# UTP4 (UTP4 small subunit processome component), Bos taurus [A0A3Q1NJN2]

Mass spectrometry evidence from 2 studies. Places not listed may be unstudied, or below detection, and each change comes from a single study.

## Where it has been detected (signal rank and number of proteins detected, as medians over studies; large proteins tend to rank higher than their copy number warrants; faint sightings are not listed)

  MDBK cells (Bos taurus with Caprine alphaherpesvirus 1)  no. 1400 of 3100 (1 study)
  MDBK cells  no. 1400 of 3100 (1 study)
  myoblasts  no. 2700 of 4800 (1 study)

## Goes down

  conventional differentiation medium vs undifferentiated myoblasts in myoblast medium [primary bovine myoblast lines derived from skeletal muscle and expanded in culture]: 1.6× (n=2)